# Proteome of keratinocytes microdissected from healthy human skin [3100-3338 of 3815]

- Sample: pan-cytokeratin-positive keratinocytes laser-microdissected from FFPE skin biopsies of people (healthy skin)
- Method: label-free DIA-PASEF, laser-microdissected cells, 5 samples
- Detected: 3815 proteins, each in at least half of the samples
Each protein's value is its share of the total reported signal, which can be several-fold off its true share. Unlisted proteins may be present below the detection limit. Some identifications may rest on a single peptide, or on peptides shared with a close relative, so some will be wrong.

rank	gene	protein	abundance (ppm)	detected in
3100	ADD3	Gamma-adducin	29	5/5
3101	MFF	Mitochondrial fission factor	29	4/5
3102	EMG1	Ribosomal RNA small subunit methyltransferase NEP1	29	5/5
3103	ACSF2	Medium-chain acyl-CoA ligase ACSF2, mitochondrial	29	5/5
3104	PPFIBP2	Liprin-beta-2	29	5/5
3105	OGFR	Opioid growth factor receptor	29	5/5
3106	CYP4F22	Ultra-long-chain fatty acid omega-hydroxylase	29	5/5
3107	LSR	Lipolysis-stimulated lipoprotein receptor	29	5/5
3108	ERCC2	General transcription and DNA repair factor IIH helicase subunit XPD	29	5/5
3109	HEATR3	HEAT repeat-containing protein 3	28	5/5
3110	NMRAL1	NmrA-like family domain-containing protein 1	28	5/5
3111	TBC1D5	TBC1 domain family member 5	28	5/5
3112	CCDC175	Coiled-coil domain-containing protein 175	28	3/5
3113	KDM1A	Lysine-specific histone demethylase 1A	28	5/5
3114	ACAP2	Arf-GAP with coiled-coil, ANK repeat and PH domain-containing protein 2	28	4/5
3115	LTF	Lactotransferrin	28	5/5
3116	KPNA1	Importin subunit alpha-5	28	5/5
3117	NFS1	Cysteine desulfurase	28	4/5
3118	TMED3	Transmembrane emp24 domain-containing protein 3	28	5/5
3119	DHODH	Dihydroorotate dehydrogenase (quinone), mitochondrial	28	5/5
3120	FMO1	Flavin-containing monooxygenase 1	28	4/5
3121	RBM5	RNA-binding protein 5	28	5/5
3122	CIMAP1B	Ciliary microtubule associated protein 1B	28	5/5
3123	TLE3	Transducin-like enhancer protein 3	28	5/5
3124	GPT	Alanine aminotransferase 1	28	5/5
3125	RCOR1	REST corepressor 1	28	5/5
3126	COMMD5	COMM domain-containing protein 5	28	4/5
3127	WASL	Actin nucleation-promoting factor WASL	28	3/5
3128	GYG1	Glycogenin-1	28	4/5
3129	ERAP2	Endoplasmic reticulum aminopeptidase 2	28	5/5
3130	ALG2	Alpha-1,3/1,6-mannosyltransferase ALG2	28	5/5
3131	OTUD6B	Deubiquitinase OTUD6B	28	5/5
3132	GGPS1	Geranylgeranyl pyrophosphate synthase	28	4/5
3133	NEK9	Serine/threonine-protein kinase Nek9	28	5/5
3134	PPP2R5E	Serine/threonine-protein phosphatase 2A 56 kDa regulatory subunit epsilon isoform	28	5/5
3135	GOLGA2	Golgin subfamily A member 2	28	5/5
3136	HMGCS1	Hydroxymethylglutaryl-CoA synthase, cytoplasmic	28	5/5
3137	NARS2	Asparaginyl-tRNA synthetase	28	5/5
3138	PAPOLA	Poly(A) polymerase alpha	28	5/5
3139	SNF8	Vacuolar-sorting protein SNF8	28	5/5
3140	GGT3P/GGT2P	Putative glutathione hydrolase 3 proenzyme	28	3/5
3141	PBRM1	Protein polybromo-1	28	5/5
3142	SLC44A1	Choline transporter-like protein 1	28	5/5
3143	SUMO1	Small ubiquitin-related modifier 1	28	5/5
3144	PPP1R21	Protein phosphatase 1 regulatory subunit 21	28	3/5
3145	TNPO2	Transportin-2	28	5/5
3146	CHP1	Calcineurin B homologous protein 1	28	5/5
3147	LPCAT3	Lysophospholipid acyltransferase 5	28	5/5
3148	FLYWCH2	FLYWCH family member 2	28	5/5
3149	COG7	Conserved oligomeric Golgi complex subunit 7	28	5/5
3150	CELSR1	Cadherin EGF LAG seven-pass G-type receptor 1	28	5/5
3151	CDK2	Cyclin-dependent kinase 2	28	5/5
3152	RPL37A	Large ribosomal subunit protein eL43	28	5/5
3153	VSNL1	Visinin-like protein 1	27	4/5
3154	CLP1	Polyribonucleotide 5'-hydroxyl-kinase Clp1	27	5/5
3155	NHLRC2	NHL repeat-containing protein 2	27	5/5
3156	DEF6	Differentially expressed in FDCP 6 homolog	27	5/5
3157	AP1G2	AP-1 complex subunit gamma-like 2	27	5/5
3158	PUS7	Pseudouridylate synthase 7 homolog	27	5/5
3159	LSM14A	Protein LSM14 homolog A	27	5/5
3160	GCHFR	GTP cyclohydrolase 1 feedback regulatory protein	27	5/5
3161	DNMT1	DNA (cytosine-5)-methyltransferase 1	27	5/5
3162	APOOL	MICOS complex subunit MIC27	27	5/5
3163	INTS11	Integrator complex subunit 11	27	4/5
3164	BCL7A/BCL7C/BCL7B	B-cell CLL/lymphoma 7 protein family member A	27	4/5
3165	TP53BP1	TP53-binding protein 1	27	5/5
3166	IFFO2	Intermediate filament family orphan 2	27	5/5
3167	P4HA1	Prolyl 4-hydroxylase subunit alpha-1	27	5/5
3168	CDK1	Cyclin-dependent kinase 1	27	5/5
3169	CARD19	Caspase recruitment domain-containing protein 19	27	5/5
3170	HECTD3	E3 ubiquitin-protein ligase HECTD3	27	5/5
3171	RPS6KA1	Ribosomal protein S6 kinase alpha-1	27	5/5
3172	HAAO	3-hydroxyanthranilate 3,4-dioxygenase	27	5/5
3173	SERPINF2	Alpha-2-antiplasmin	27	4/5
3174	THOC3	THO complex subunit 3	27	5/5
3175	MPHOSPH10	U3 small nucleolar ribonucleoprotein protein MPP10	27	4/5
3176	AGRN	Agrin	27	5/5
3177	FMR1	Fragile X messenger ribonucleoprotein 1	27	5/5
3178	FGD6	FYVE, RhoGEF and PH domain-containing protein 6	27	3/5
3179	GRIPAP1	GRIP1-associated protein 1	27	5/5
3180	SF3B5	Splicing factor 3B subunit 5	27	4/5
3181	NAA10	N-alpha-acetyltransferase 10	27	5/5
3182	COMTD1	Catechol O-methyltransferase domain-containing protein 1	27	5/5
3183	UBE3C	Ubiquitin-protein ligase E3C	27	5/5
3184	P4HA2	Prolyl 4-hydroxylase subunit alpha-2	27	4/5
3185	BORCS7	BLOC-1-related complex subunit 7	27	3/5
3186	POP1	Ribonucleases P/MRP protein subunit POP1	27	5/5
3187	CFAP144	Cilia- and flagella-associated protein 144	27	5/5
3188	NHSL1	NHS-like protein 1	27	4/5
3189	FRYL	Protein furry homolog-like	27	5/5
3190	ARMT1	Damage-control phosphatase ARMT1	27	5/5
3191	COG8	Conserved oligomeric Golgi complex subunit 8	27	4/5
3192	PPIE	Peptidyl-prolyl cis-trans isomerase E	27	5/5
3193	CAB39L	Calcium-binding protein 39-like	27	4/5
3194	EIF2B2	Translation initiation factor eIF2B subunit beta	27	5/5
3195	RWDD1	RWD domain-containing protein 1	27	5/5
3196	ARFIP2	Arfaptin-2	27	5/5
3197	UBA7	Ubiquitin-like modifier-activating enzyme 7	27	4/5
3198	ARFGEF1	Brefeldin A-inhibited guanine nucleotide-exchange protein 1	27	4/5
3199	VPS11	Vacuolar protein sorting-associated protein 11 homolog	27	5/5
3200	CTTNBP2NL	CTTNBP2 N-terminal-like protein	27	5/5
3201	UBA5	Ubiquitin-like modifier-activating enzyme 5	27	4/5
3202	NAGA	Alpha-N-acetylgalactosaminidase	27	5/5
3203	TSEN34	tRNA-splicing endonuclease subunit Sen34	27	5/5
3204	HECTD1	E3 ubiquitin-protein ligase HECTD1	27	5/5
3205	TRMT1	tRNA (guanine(26)-N(2))-dimethyltransferase	27	5/5
3206	CPQ	Carboxypeptidase Q	27	4/5
3207	CHAMP1	Chromosome alignment-maintaining phosphoprotein 1	27	4/5
3208	AKR1C2	Aldo-keto reductase family 1 member C2	27	5/5
3209	PCYT2	Ethanolamine-phosphate cytidylyltransferase	26	5/5
3210	STAT5B	Signal transducer and activator of transcription 5B	26	5/5
3211	ACBD3	Golgi resident protein GCP60	26	5/5
3212	EPN2	Epsin-2	26	5/5
3213	CAV2	Caveolin-2	26	4/5
3214	FAHD2A	Oxaloacetate tautomerase FAHD2A, mitochondrial	26	5/5
3215	TMEM65	Transmembrane protein 65	26	5/5
3216	TIMM50	Mitochondrial import inner membrane translocase subunit TIM50	26	5/5
3217	DHX38	Pre-mRNA-splicing factor ATP-dependent RNA helicase PRP16	26	5/5
3218	DNPH1	5-hydroxymethyl-dUMP N-hydrolase	26	5/5
3219	NELFA	Negative elongation factor A	26	5/5
3220	INTS6	Integrator complex subunit 6	26	5/5
3221	DTD1	D-aminoacyl-tRNA deacylase 1	26	5/5
3222	THAP11	THAP domain-containing protein 11	26	5/5
3223	CFDP1	Craniofacial development protein 1	26	5/5
3224	NLN	Neurolysin, mitochondrial	26	5/5
3225	ASPSCR1	Tether containing UBX domain for GLUT4	26	5/5
3226	ABCF2	ATP-binding cassette sub-family F member 2	26	5/5
3227	RAP1GDS1	Rap1 GTPase-GDP dissociation stimulator 1	26	5/5
3228	MECR	Enoyl-[acyl-carrier-protein] reductase, mitochondrial	26	4/5
3229	CELSR2	Cadherin EGF LAG seven-pass G-type receptor 2	26	5/5
3230	VCPIP1	Deubiquitinating protein VCPIP1	26	5/5
3231	ADAM15	Disintegrin and metalloproteinase domain-containing protein 15	26	5/5
3232	MT-ND4	NADH-ubiquinone oxidoreductase chain 4	26	5/5
3233	CLPX	ATP-dependent clpX-like chaperone, mitochondrial	26	4/5
3234	COMMD4	COMM domain-containing protein 4	26	5/5
3235	NUP188	Nucleoporin NUP188	26	5/5
3236	PSMD10	26S proteasome non-ATPase regulatory subunit 10	26	5/5
3237	GNA15	Guanine nucleotide-binding protein subunit alpha-15	26	4/5
3238	DOCK7	Dedicator of cytokinesis protein 7	26	5/5
3239	EFL1	Elongation factor-like GTPase 1	26	4/5
3240	BAK1	Bcl-2 homologous antagonist/killer	26	4/5
3241	VEZF1	Vascular endothelial zinc finger 1	26	5/5
3242	NFIA	Nuclear factor 1 A-type	26	4/5
3243	TM9SF3	Transmembrane 9 superfamily member 3	26	5/5
3244	RBM27	RNA-binding protein 27	26	5/5
3245	RMDN1	Regulator of microtubule dynamics protein 1	26	5/5
3246	DNTTIP2	Deoxynucleotidyltransferase terminal-interacting protein 2	26	5/5
3247	TIMM8A	Mitochondrial import inner membrane translocase subunit Tim8 A	26	5/5
3248	VPS53	Vacuolar protein sorting-associated protein 53 homolog	26	5/5
3249	RING1	E3 ubiquitin-protein ligase RING1	26	5/5
3250	TRAPPC12	Trafficking protein particle complex subunit 12	26	5/5
3251	TMEM201	Transmembrane protein 201	26	5/5
3252	ATAD1	Outer mitochondrial transmembrane helix translocase	25	5/5
3253	H1-1	Histone H1.1	25	5/5
3254	CD82	CD82 antigen	25	5/5
3255	SORBS3	Vinexin	25	5/5
3256	PPP3CB	Serine/threonine-protein phosphatase 2B catalytic subunit beta isoform	25	4/5
3257	BNIPL	Bcl-2/adenovirus E1B 19 kDa-interacting protein 2-like protein	25	5/5
3258	KDM2A	Lysine-specific demethylase 2A	25	5/5
3259	ACAA2	3-ketoacyl-CoA thiolase, mitochondrial	25	4/5
3260	CHMP4A	Charged multivesicular body protein 4a	25	5/5
3261	LY75	Lymphocyte antigen 75	25	5/5
3262	AARS2	Alanine--tRNA ligase, mitochondrial	25	5/5
3263	PLA2G4A	Cytosolic phospholipase A2	25	5/5
3264	IFI35	Interferon-induced 35 kDa protein	25	4/5
3265	FAM114A2	Protein FAM114A2	25	5/5
3266	MXD3	Max dimerization protein 3	25	3/5
3267	OSGEP	tRNA N6-adenosine threonylcarbamoyltransferase	25	5/5
3268	SEH1L	Nucleoporin SEH1	25	5/5
3269	APCDD1	Protein APCDD1	25	4/5
3270	COL5A2	Collagen alpha-2(V) chain	25	4/5
3271	ACADS	Short-chain specific acyl-CoA dehydrogenase, mitochondrial	25	5/5
3272	ERBIN	Erbin	25	4/5
3273	ARLN	Sarcoplasmic/endoplasmic reticulum calcium ATPase regulator ARLN	25	5/5
3274	ALKBH5	RNA demethylase ALKBH5	25	5/5
3275	CDH13	Cadherin-13	25	5/5
3276	WAPL	Wings apart-like protein homolog	25	5/5
3277	MAP7D1	MAP7 domain-containing protein 1	25	5/5
3278	CRLF3	Cytokine receptor-like factor 3	25	4/5
3279	SP9/SP8	Transcription factor Sp9	25	3/5
3280	SSBP2/SSBP4/SSBP3	Single-stranded DNA-binding protein 2	25	4/5
3281	NOP9	Nucleolar protein 9	25	4/5
3282	NXN	Nucleoredoxin	25	5/5
3283	C7orf25	UPF0415 protein C7orf25	25	3/5
3284	RFT1	Man(5)GlcNAc(2)-PP-dolichol translocation protein RFT1	25	3/5
3285	GOPC	Golgi-associated PDZ and coiled-coil motif-containing protein	25	5/5
3286	LGALS8	Galectin-8	25	5/5
3287	UTP20	Small subunit processome component 20 homolog	24	4/5
3288	TOMM34	Mitochondrial import receptor subunit TOM34	24	4/5
3289	CWF19L1	CWF19-like protein 1	24	5/5
3290	FAM50A	Protein FAM50A	24	5/5
3291	REPS1	RalBP1-associated Eps domain-containing protein 1	24	5/5
3292	GSTZ1	Maleylacetoacetate isomerase	24	5/5
3293	MED1	Mediator of RNA polymerase II transcription subunit 1	24	5/5
3294	GMPR2	GMP reductase 2	24	4/5
3295	POU2F3	POU domain, class 2, transcription factor 3	24	5/5
3296	SHOC2	Leucine-rich repeat protein SHOC-2	24	5/5
3297	RRAS2	Ras-related protein R-Ras2	24	4/5
3298	ZNF724	Zinc finger protein 724	24	5/5
3299	NKRF	NF-kappa-B-repressing factor	24	3/5
3300	ICAM3	Intercellular adhesion molecule 3	24	5/5
3301	MAP2K6	Dual specificity mitogen-activated protein kinase kinase 6	24	5/5
3302	NENF	Neudesin	24	3/5
3303	AMPD2	AMP deaminase 2	24	5/5
3304	PPP6R3	Serine/threonine-protein phosphatase 6 regulatory subunit 3	24	5/5
3305	VRK1	Serine/threonine-protein kinase VRK1	24	5/5
3306	PPP2R5D	Serine/threonine-protein phosphatase 2A 56 kDa regulatory subunit delta isoform	24	5/5
3307	AGFG2	Arf-GAP domain and FG repeat-containing protein 2	24	4/5
3308	CHRAC1	Chromatin accessibility complex protein 1	24	3/5
3309	MPHOSPH9	M-phase phosphoprotein 9	24	3/5
3310	GGCT	Gamma-glutamylcyclotransferase	24	5/5
3311	NIFK	MKI67 FHA domain-interacting nucleolar phosphoprotein	24	5/5
3312	LSG1	Large subunit GTPase 1 homolog	24	3/5
3313	DMAC2L	ATP synthase subunit s, mitochondrial	24	5/5
3314	RAB4A	Ras-related protein Rab-4A	24	5/5
3315	DHDDS	Dehydrodolichyl diphosphate synthase complex subunit DHDDS	24	4/5
3316	BDH1	D-beta-hydroxybutyrate dehydrogenase, mitochondrial	24	3/5
3317	GRTP1	Growth hormone-regulated TBC protein 1	24	5/5
3318	NUDT2	Bis(5'-nucleosyl)-tetraphosphatase [asymmetrical]	24	5/5
3319	ZW10	Centromere/kinetochore protein zw10 homolog	24	5/5
3320	NOB1	RNA-binding protein NOB1	24	4/5
3321	PPP4R3A	Serine/threonine-protein phosphatase 4 regulatory subunit 3A	24	5/5
3322	MAPRE2	Microtubule-associated protein RP/EB family member 2	24	3/5
3323	DARS2	Aspartate--tRNA ligase, mitochondrial	24	5/5
3324	ERBB3	Receptor tyrosine-protein kinase erbB-3	24	4/5
3325	RAPGEFL1	Rap guanine nucleotide exchange factor-like 1	24	4/5
3326	CTSH	Pro-cathepsin H	24	4/5
3327	DHX36	ATP-dependent DNA/RNA helicase DHX36	24	5/5
3328	AGT	Angiotensinogen	24	3/5
3329	YBX1	Y-box-binding protein 1	24	5/5
3330	MRPS27	Small ribosomal subunit protein mS27	24	5/5
3331	CTR9	RNA polymerase-associated protein CTR9 homolog	24	5/5
3332	PEX14	Peroxisomal membrane protein PEX14	24	4/5
3333	EFNB1	Ephrin-B1	24	5/5
3334	NOP53	Ribosome biogenesis protein NOP53	24	4/5
3335	NOL7	U3 small nucleolar RNA-associated protein NOL7	24	5/5
3336	MEPCE	7SK snRNA methylphosphate capping enzyme	24	5/5
3337	NUP210	Nuclear pore membrane glycoprotein 210	24	5/5
3338	CES2	Cocaine esterase	24	5/5